**RHTO_00855 – Heterokaryon incompatibility Het-C family protein in Rhodotorula toruloides**

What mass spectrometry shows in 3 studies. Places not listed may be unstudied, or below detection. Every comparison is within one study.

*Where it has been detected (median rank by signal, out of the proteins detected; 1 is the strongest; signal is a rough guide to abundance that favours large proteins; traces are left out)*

  cultured cells; rank 1000 of 2800 (3 studies, 780 to 1000)

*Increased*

  120 h stationary phase vs 48 h exponential phase — Rhodotorula toruloides cells grown on xylose in batch bioreactors — 1.8-fold (n=3)
  168 h late stationary phase vs 48 h exponential phase — Rhodotorula toruloides cells grown on xylose in batch bioreactors — 2.1-fold (n=3)